Title: BICD family-like cargo adapter 1 (Bicdl1) in Mus musculus

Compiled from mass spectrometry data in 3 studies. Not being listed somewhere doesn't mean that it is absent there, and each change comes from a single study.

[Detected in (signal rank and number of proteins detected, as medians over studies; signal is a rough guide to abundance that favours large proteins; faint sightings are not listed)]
- γδT17 cells [#930 of 6100 (1 study)]
- naive CD4+ T cells [#3100 of 4500 (1 study)]

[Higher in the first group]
- CD8+ T cells from wild-type mice; CD3/CD28 stimulation for 48 h vs not stimulated, Foxk1 knockout: 2x (n=4)